== Gallus gallus GTF2E1 (General transcription factor IIE subunit 1) [A0A1D5NWE8] ==

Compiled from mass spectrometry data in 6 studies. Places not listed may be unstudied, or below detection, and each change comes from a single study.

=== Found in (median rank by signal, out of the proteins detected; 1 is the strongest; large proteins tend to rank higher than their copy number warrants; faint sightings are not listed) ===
midbrain | #2100 of 5800 (1 study)
embryonic fibroblasts | #1400 of 2300 (1 study)
DT40 cells | #2400 of 5100 (2 studies, 2300 to 2500)
bursa of Fabricius (Gallus gallus with Reticuloendotheliosis virus) | #3200 of 5600 (1 study)

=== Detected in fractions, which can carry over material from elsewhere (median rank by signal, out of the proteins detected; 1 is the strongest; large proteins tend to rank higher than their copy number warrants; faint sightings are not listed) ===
DT40 cells, chromatin | #860 of 4200 (1 study)

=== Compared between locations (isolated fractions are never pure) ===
migrasomes (collagen) vs cell body — Gallus gallus embryo cells — 1.6× lower (n=3)
migrasomes (trypsin) vs cell body — Gallus gallus embryo cells — 1.8× lower (n=2)